## VIT_14s0066g01210 – Carbonic anhydrase in Vitis vinifera

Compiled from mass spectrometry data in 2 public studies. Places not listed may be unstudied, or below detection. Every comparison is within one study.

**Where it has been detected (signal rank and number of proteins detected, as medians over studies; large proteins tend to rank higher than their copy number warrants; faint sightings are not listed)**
• leaf (Vitis vinifera with Grapevine red blotch virus) — rank 12 of 3000 (1 study)
• leaf — rank 13 of 2900 (1 study)
• young leaf — rank 19 of 2400 (1 study)
• young leaf (Vitis vinifera with Grapevine red blotch virus) — rank 20 of 2400 (1 study)
• leaf petiole (Vitis vinifera with Grapevine red blotch virus) — rank 210 of 4000 (1 study)
• leaf petiole — rank 240 of 3900 (1 study)

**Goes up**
• veraison vs pre-veraison [berry mesocarp of Niagara Rosada grapevine]: quantified only in Veraison (n=3)
• post-veraison vs pre-veraison [berry mesocarp of Niagara Rosada grapevine]: quantified only in Post-veraison (n=3)